# Serine/arginine-rich splicing factor RS40 (RS40), Arabidopsis thaliana

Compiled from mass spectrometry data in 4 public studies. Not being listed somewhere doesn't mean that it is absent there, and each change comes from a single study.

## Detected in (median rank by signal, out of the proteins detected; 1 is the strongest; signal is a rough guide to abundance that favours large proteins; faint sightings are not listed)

• whole plant; #2400 of 7500 (2 studies, 1700 to 3100)

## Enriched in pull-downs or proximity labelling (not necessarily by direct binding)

• AtGRP7 RNA-bait pull-down vs empty beads — pull-downs with beads from nucleoplasmic protein extract of Arabidopsis thaliana — 3.4× (n=4)
• GBPL3-TurboID-3HA pull-down vs wild-type control pull-down — streptavidin pull-downs from biotin-treated 7-day-old Arabidopsis thaliana seedlings — 2.6× (n=2)